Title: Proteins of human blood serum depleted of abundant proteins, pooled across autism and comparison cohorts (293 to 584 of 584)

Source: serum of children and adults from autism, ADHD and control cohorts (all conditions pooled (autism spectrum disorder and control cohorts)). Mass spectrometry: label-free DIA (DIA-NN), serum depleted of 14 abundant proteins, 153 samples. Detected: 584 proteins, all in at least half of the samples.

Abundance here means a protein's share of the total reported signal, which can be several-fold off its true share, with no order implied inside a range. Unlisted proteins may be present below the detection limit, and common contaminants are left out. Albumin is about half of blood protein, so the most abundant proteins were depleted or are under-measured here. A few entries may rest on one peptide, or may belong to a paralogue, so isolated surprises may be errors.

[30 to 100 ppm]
• Cytoplasmic aconitate hydratase (ACO1)
• A disintegrin and metalloproteinase with thrombospondin motifs 13 (ADAMTS13)
• ADAMTS-like protein 4 (ADAMTSL4)
• CD166 antigen (ALCAM)
• Adipocyte plasma membrane-associated protein (APMAP)
• Adenylyl cyclase-associated protein 1 (CAP1)
• Complement component C1q receptor (CD93)
• Cadherin-1 (CDH1)
• Contactin-1 (CNTN1)
• Collagen alpha-1(XVIII) chain (COL18A1)
• Collagen alpha-1(VI) chain (COL6A1)
• Collectin-10 (COLEC10)
• Dopamine beta-hydroxylase (DBH)
• Desmoglein-2 (DSG2)
• Coagulation factor VIII (F8)
• Prolyl endopeptidase FAP (FAP)
• Tissue alpha-L-fucosidase (FUCA1)
• Glyceraldehyde-3-phosphate dehydrogenase (GAPDH)
• Transmembrane glycoprotein NMB (GPNMB)
• Hemoglobin subunit delta (HBD)
• Endoplasmin (HSP90B1)
• Hypoxia up-regulated protein 1 (HYOU1)
• ICOS ligand (ICOSLG)
• Immunoglobulin heavy constant gamma 3 (IGHG3)
• Probable non-functional immunoglobulin heavy variable 3-35 (IGHV3-35)
• Immunoglobulin heavy variable 3-64D (IGHV3-64D)
• Immunoglobulin heavy variable 3-73 (IGHV3-73)
• Immunoglobulin heavy variable 3-9 (IGHV3-9)
• Immunoglobulin kappa variable 1-5 (IGKV1-5)
• Immunoglobulin kappa variable 2-24 (IGKV2-24)
• Immunoglobulin kappa variable 3D-20 (IGKV3D-20)
• Immunoglobulin lambda variable 1-51 (IGLV1-51)
• Immunoglobulin lambda variable 7-43 (IGLV7-43)
• Interleukin-6 receptor subunit beta (IL6ST)
• Integrin beta-1 (ITGB1)
• Neutrophil gelatinase-associated lipocalin (LCN2)
• Prolow-density lipoprotein receptor-related protein 1 (LRP1)
• Leukotriene A-4 hydrolase (LTA4H)
• Lactotransferrin (LTF)
• Mannosyl-oligosaccharide 1,2-alpha-mannosidase IA (MAN1A1)
• Multiple inositol polyphosphate phosphatase 1 (MINPP1)
• Noelin (OLFM1)
• Osteomodulin (OMD)
• Procollagen C-endopeptidase enhancer 1 (PCOLCE)
• Pyruvate kinase PKM (PKM)
• Plexin domain-containing protein 2 (PLXDC2)
• Podocalyxin (PODXL)
• Serum paraoxonase/lactonase 3 (PON3)
• Ankycorbin (RAI14)
• Reelin (RELN)
• Protein S100-A8 (S100A8)
• Protein S100-A9 (S100A9)
• Superoxide dismutase [Cu-Zn] (SOD1)
• Thrombospondin-4 (THBS4)
• Thymosin beta-4 (TMSB4X)
• Tropomyosin alpha-4 chain (TPM4)
• Pantetheinase (VNN1)
• 14-3-3 protein zeta/delta (YWHAZ)

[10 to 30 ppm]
• Acetyl-CoA carboxylase 1 (ACACA)
• Angiotensin-converting enzyme (ACE)
• Actin, alpha skeletal muscle (ACTA1)
• Alpha-actinin-4 (ACTN4)
• Adenosine deaminase 2 (ADA2)
• Aldehyde dehydrogenase 1A1 (ALDH1A1)
• Fructose-bisphosphate aldolase B (ALDOB)
• Angiogenin (ANG)
• Angiopoietin-related protein 3 (ANGPTL3)
• Anthrax toxin receptor 2 (ANTXR2)
• Amyloid-beta precursor protein (APP)
• Tyrosine-protein kinase receptor UFO (AXL)
• N-acetyllactosaminide beta-1,3-N-acetylglucosaminyltransferase 2 (B3GNT2)
• UDP-GlcNAc:betaGal beta-1,3-N-acetylglucosaminyltransferase 8 (B3GNT8)
• Beta-1,4-galactosyltransferase 1 (B4GALT1)
• Bleomycin hydrolase (BLMH)
• Flavin reductase (NADPH) (BLVRB)
• Bisphosphoglycerate mutase (BPGM)
• Calreticulin (CALR)
• CD109 antigen (CD109)
• Cadherin-2 (CDH2)
• Cofilin-1 (CFL1)
• Chondroadherin (CHAD)
• Chromogranin-A (CHGA)
• Cartilage intermediate layer protein 2 (CILP2)
• Chloride intracellular channel protein 1 (CLIC1)
• Coronin-1A (CORO1A)
• Complement receptor type 2 (CR2)
• C-reactive protein (CRP)
• Chondroitin sulfate proteoglycan 4 (CSPG4)
• Cystatin-M (CST6)
• Cathepsin B (CTSB)
• Cathepsin G (CTSG)
• Cathepsin Z (CTSZ)
• Endoglin (ENG)
• Alpha-enolase (ENO1)
• Endoplasmic reticulum aminopeptidase 1 (ERAP1)
• Endoplasmic reticulum aminopeptidase 2 (ERAP2)
• Exostosin-like 2 (EXTL2)
• Fumarylacetoacetase (FAH)
• Fibrillin-1 (FBN1)
• Fermitin family homolog 3 (FERMT3)
• Fibrinogen gamma chain (FGG)
• Fibromodulin (FMOD)
• Plasma alpha-L-fucosidase (FUCA2)
• Golgi-associated plant pathogenesis-related protein 1 (GLIPR2)
• N-acetylglucosamine-1-phosphotransferase subunit gamma (GNPTG)
• Aspartate aminotransferase, cytoplasmic (GOT1)
• GPN-loop GTPase 2 (GPN2)
• Glutathione synthetase (GSS)
• Glutathione S-transferase omega-1 (GSTO1)
• Glutathione S-transferase P (GSTP1)
• Histone H4 (H4C1)
• GDH/6PGL endoplasmic bifunctional protein (H6PD)
• Heparanase (HPSE)
• Intercellular adhesion molecule 3 (ICAM3)
• Interferon-induced helicase C domain-containing protein 1 (IFIH1)
• Cation-independent mannose-6-phosphate receptor (IGF2R)
• Insulin-like growth factor-binding protein 2 (IGFBP2)
• Insulin-like growth factor-binding protein 4 (IGFBP4)
• Insulin-like growth factor-binding protein 7 (IGFBP7)
• Immunoglobulin heavy variable 3-13 (IGHV3-13)
• Probable non-functional immunoglobulin heavy variable 3-38 (IGHV3-38)
• Immunoglobulin heavy variable 3-43 (IGHV3-43)
• Immunoglobulin kappa variable 1-8 (IGKV1-8)
• Immunoglobulin kappa variable 3D-15 (IGKV3D-15)
• Immunoglobulin lambda variable 3-10 (IGLV3-10)
• Immunoglobulin lambda variable 3-21 (IGLV3-21)
• Immunoglobulin superfamily containing leucine-rich repeat protein (ISLR)
• Integrin alpha-2 (ITGA2)
• Uncharacterized protein KIAA1614 (KIAA1614)
• Mast/stem cell growth factor receptor Kit (KIT)
• Keratin, type I cytoskeletal 20 (KRT20)
• Laminin subunit beta-1 (LAMB1)
• Lysosome-associated membrane glycoprotein 2 (LAMP2)
• Galectin-related protein (LGALSL)
• Vesicular integral-membrane protein VIP36 (LMAN2)
• Latent-transforming growth factor beta-binding protein 1 (LTBP1)
• Alpha-mannosidase 2 (MAN2A1)
• Multiple epidermal growth factor-like domains protein 8 (MEGF8)
• Neutrophil collagenase (MMP8)
• Mucin-like protein 1 (MUCL1)
• Alpha-N-acetylglucosaminidase (NAGLU)
• Neural cell adhesion molecule 2 (NCAM2)
• Nectin-1 (NECTIN1)
• Neogenin (NEO1)
• Nidogen-1 (NID1)
• Neuronal cell adhesion molecule (NRCAM)
• Peptidyl-glycine alpha-amidating monooxygenase (PAM)
• Parkinson disease protein 7 (PARK7)
• Protein disulfide-isomerase A3 (PDIA3)
• Phosphoglycerate kinase 1 (PGK1)
• Progesterone-induced-blocking factor 1 (PIBF1)
• Pleckstrin (PLEK)
• Plexin-B1 (PLXNB1)
• Peroxiredoxin-6 (PRDX6)
• Prosaposin (PSAP)
• Prostaglandin-H2 D-isomerase (PTGDS)
• Receptor-type tyrosine-protein phosphatase F (PTPRF)
• Receptor-type tyrosine-protein phosphatase mu (PTPRM)
• Retinoic acid receptor responder protein 2 (RARRES2)
• Lithostathine-1-alpha (REG1A)
• Protein S100-A4 (S100A4)
• Methanethiol oxidase (SELENBP1)
• Semaphorin-4B (SEMA4B)
• Semaphorin-4D (SEMA4D)
• Serpin A11 (SERPINA11)
• Amino acid transporter heavy chain SLC3A2 (SLC3A2)
• SPARC-like protein 1 (SPARCL1)
• Soluble scavenger receptor cysteine-rich domain-containing protein SSC5D (SSC5D)
• Hsc70-interacting protein (ST13)
• Transaldolase (TALDO1)
• Transforming growth factor beta-1 proprotein (TGFB1)
• Metalloproteinase inhibitor 2 (TIMP2)
• Tenascin-R (TNR)
• Triosephosphate isomerase (TPI1)
• Tubulin alpha-1B chain (TUBA1B)
• Vasodilator-stimulated phosphoprotein (VASP)
• 14-3-3 protein epsilon (YWHAE)
• Zyxin (ZYX)

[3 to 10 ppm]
• Activin receptor type-2A (ACVR2A)
• Adenylate kinase isoenzyme 1 (AK1)
• Fructose-bisphosphate aldolase C (ALDOC)
• Alkaline phosphatase, tissue-nonspecific isozyme (ALPL)
• Anthrax toxin receptor 1 (ANTXR1)
• Bridging integrator 2 (BIN2)
• Cathelicidin antimicrobial peptide (CAMP)
• CCN family member 2 (CCN2)
• Lymphocyte function-associated antigen 3 (CD58)
• CD59 glycoprotein (CD59)
• SLAM family member 5 (CD84)
• Cadherin-6 (CDH6)
• Creatine kinase M-type (CKM)
• Calsyntenin-1 (CLSTN1)
• Contactin-4 (CNTN4)
• Collagen alpha-1(XII) chain (COL12A1)
• Collagen alpha-1(III) chain (COL3A1)
• Corticotropin-releasing factor-binding protein (CRHBP)
• Lysosomal protective protein (CTSA)
• Cathepsin S (CTSS)
• Dystroglycan 1 (DAG1)
• Dipeptidase 2 (DPEP2)
• Epidermal growth factor receptor (EGFR)
• Glutamyl aminopeptidase (ENPEP)
• Exostosin-1 (EXT1)
• Fibroblast growth factor-binding protein 2 (FGFBP2)
• Vascular endothelial growth factor receptor 3 (FLT4)
• Rab GDP dissociation inhibitor beta (GDI2)
• Golgi membrane protein 1 (GOLM1)
• Platelet glycoprotein VI (GP6)
• Progranulin (GRN)
• Glutathione reductase, mitochondrial (GSR)
• Heat shock 70 kDa protein 1A (HSPA1A)
• Insulin-like growth factor-binding protein 5 (IGFBP5)
• Insulin-like growth factor-binding protein 6 (IGFBP6)
• Immunoglobulin heavy variable 4-28 (IGHV4-28)
• Immunoglobulin kappa variable 1-6 (IGKV1-6)
• Immunoglobulin lambda variable 3-25 (IGLV3-25)
• Interleukin-1 receptor type 2 (IL1R2)
• Integrin alpha-IIb (ITGA2B)
• Macrophage receptor MARCO (MARCO)
• Malate dehydrogenase, cytoplasmic (MDH1)
• Macrophage mannose receptor 1 (MRC1)
• C-type mannose receptor 2 (MRC2)
• Myotrophin (MTPN)
• Myosin-9 (MYH9)
• Myosin light polypeptide 6 (MYL6)
• Myomesin-1 (MYOM1)
• Neurogenic locus notch homolog protein 2 (NOTCH2)
• Neurogenic locus notch homolog protein 3 (NOTCH3)
• Nucleobindin-1 (NUCB1)
• Out at first protein homolog (OAF)
• Mimecan (OGN)
• Oncoprotein-induced transcript 3 protein (OIT3)
• Protein disulfide-isomerase (P4HB)
• Beta-parvin (PARVB)
• Proprotein convertase subtilisin/kexin type 9 (PCSK9)
• Phosphatidylethanolamine-binding protein 4 (PEBP4)
• 6-phosphogluconate dehydrogenase, decarboxylating (PGD)
• Peptidoglycan recognition protein 1 (PGLYRP1)
• Polymeric immunoglobulin receptor (PIGR)
• 5'-3' exonuclease PLD4 (PLD4)
• Purine nucleoside phosphorylase (PNP)
• Peptidyl-prolyl cis-trans isomerase B (PPIB)
• Peptidyl-prolyl cis-trans isomerase H (PPIH)
• Myeloblastin (PRTN3)
• Proteasome subunit beta type-6 (PSMB6)
• Receptor-type tyrosine-protein phosphatase S (PTPRS)
• Receptor-type tyrosine-protein phosphatase zeta (PTPRZ1)
• Ras-related protein Rab-11B (RAB11B)
• Ribonuclease pancreatic (RNASE1)
• Ribonuclease 4 (RNASE4)
• Ribonuclease inhibitor (RNH1)
• Roundabout homolog 4 (ROBO4)
• Reticulon-4 receptor-like 2 (RTN4RL2)
• Adapter SH3BGRL (SH3BGRL)
• SH3 domain-binding glutamic acid-rich-like protein 2 (SH3BGRL2)
• Sushi, von Willebrand factor type A, EGF and pentraxin domain-containing protein 1 (SVEP1)
• Transketolase (TKT)
• Tropomyosin beta chain (TPM2)
• Tubulin beta chain (TUBB)
• (E3-independent) E2 ubiquitin-conjugating enzyme (UBE2O)
• Ubiquitin carboxyl-terminal hydrolase 14 (USP14)
• Versican core protein (VCAN)
• WD repeat-containing protein 1 (WDR1)
• Zinc finger protein 652 (ZNF652)

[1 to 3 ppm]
• ADAMTS-like protein 2 (ADAMTSL2)
• Caldesmon (CALD1)
• Contactin-3 (CNTN3)
• Collagen alpha-1(II) chain (COL2A1)
• Dipeptidyl peptidase 1 (CTSC)
• Fibrillin-2 (FBN2)
• Follistatin-related protein 1 (FSTL1)
• Glucose-6-phosphate isomerase (GPI)
• HLA class I histocompatibility antigen, B alpha chain (HLA-B)
• Heat shock protein beta-1 (HSPB1)
• Integrin beta-3 (ITGB3)
• Laminin subunit alpha-2 (LAMA2)
• Laminin subunit gamma-1 (LAMC1)
• Hepatocyte growth factor receptor (MET)
• Alpha-1,3-mannosyl-glycoprotein 2-beta-N-acetylglucosaminyltransferase (MGAT1)
• Nidogen-2 (NID2)
• Neurogenic locus notch homolog protein 1 (NOTCH1)
• P04745
• Platelet endothelial aggregation receptor 1 (PEAR1)
• Glucosidase 2 subunit beta (PRKCSH)
• Proteasome subunit alpha type-1 (PSMA1)
• Proteasome subunit alpha type-6 (PSMA6)
• Plasminogen activator inhibitor 1 (SERPINE1)
• Synaptic vesicle membrane protein VAT-1 homolog (VAT1)

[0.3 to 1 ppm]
• Brain acid soluble protein 1 (BASP1)
• CD99 antigen (CD99)
• Exostosin-2 (EXT2)
• Protein HEG homolog 1 (HEG1)